Title: Toxoplasma gondii dihydropteroate synthase (TGGT1_259550) [A0A125YWG2]

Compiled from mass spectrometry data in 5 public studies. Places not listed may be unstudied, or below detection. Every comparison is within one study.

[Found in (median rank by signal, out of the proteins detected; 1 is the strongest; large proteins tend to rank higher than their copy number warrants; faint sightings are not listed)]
tachyzoites [no. 220 of 4400 (3 studies, 150 to 300)]
cultured cells [no. 400 of 2600 (1 study)]

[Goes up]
Toxoplasma gondii infection vs uninfected, in cultured human cells: quantified only in infected (n=6)